**Isl1 (Insulin gene enhancer protein ISL-1) in Rattus norvegicus**

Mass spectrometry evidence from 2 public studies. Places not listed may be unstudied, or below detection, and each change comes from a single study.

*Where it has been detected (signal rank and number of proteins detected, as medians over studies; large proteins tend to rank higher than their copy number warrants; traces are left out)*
INS-1E cells	rank 4700 of 10000 (1 study)

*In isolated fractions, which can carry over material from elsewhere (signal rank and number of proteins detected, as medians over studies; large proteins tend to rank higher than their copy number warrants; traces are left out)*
INS-1E cells, nucleus	rank 2500 of 9300 (1 study)
INS-1E cells, membranes	rank 2600 of 9300 (1 study)

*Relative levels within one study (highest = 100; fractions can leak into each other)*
fractions of INS-1E cells: nucleus 100, membranes 86, whole 36, cytoplasm 16

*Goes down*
thapsigargin 200 nM (16 h) vs untreated [rat INS-1E insulinoma cells]: 1.3x (n=2)
thapsigargin 200 nM (24 h) vs untreated [rat INS-1E insulinoma cells]: 1.6x (n=2)

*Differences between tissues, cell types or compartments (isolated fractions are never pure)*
cytoplasm vs total lysate [Rattus norvegicus INS-1E cells]: 2.9x lower (n=3)
membrane fraction vs total lysate [Rattus norvegicus INS-1E cells]: 1.9x higher (n=3)
nucleus vs total lysate [Rattus norvegicus INS-1E cells]: 2.6x higher (n=3)